Human plasma bile acids and free fatty acids before and 72 h after high-dose total body irradiation

Patients preparing for hematopoietic stem cell transplantation received total body irradiation of 12 Gy, given as six 2 Gy fractions twice a day over three days with the lungs shielded. Plasma was sampled three days before the first fraction and about 72 h after the last. Bile acids, free fatty acids and related acids were measured by targeted negative-mode HILIC LC-MS.

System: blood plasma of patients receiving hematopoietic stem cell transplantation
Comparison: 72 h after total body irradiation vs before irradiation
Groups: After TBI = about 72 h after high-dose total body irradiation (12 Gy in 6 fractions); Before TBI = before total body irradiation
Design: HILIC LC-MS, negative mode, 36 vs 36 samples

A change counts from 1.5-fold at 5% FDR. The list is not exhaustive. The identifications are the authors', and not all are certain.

Of 28 compounds tested, 5 were higher and 1 lower in “After TBI” than in “Before TBI”.

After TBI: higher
Phenylalanyl-phenylalanine: 3×, 28/32 agree, q=4e-05; FA 18:3: 1.9×, 29/36 agree, q=0.006; FA 18:2: 1.8×, 28/36 agree, q=0.01; FA 18:1: 1.6×, 28/36 agree, q=0.03; FA 17:1: 1.5×, 27/36 agree, q=0.01.

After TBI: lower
Glycoursodeoxycholic acid: 2×, 27/36 agree, q=0.03.

Free unsaturated fatty acids (FA 18:1, 18:2, 18:3, 17:1) are higher after irradiation, a pattern that fits increased lipolysis. The dipeptide phenylalanyl-phenylalanine shows the largest rise, and glycoursodeoxycholic acid falls. Fasting, chemotherapy and ursodiol treatment during transplant conditioning also affect plasma fatty acids and bile acids, so these cannot be credited to radiation alone.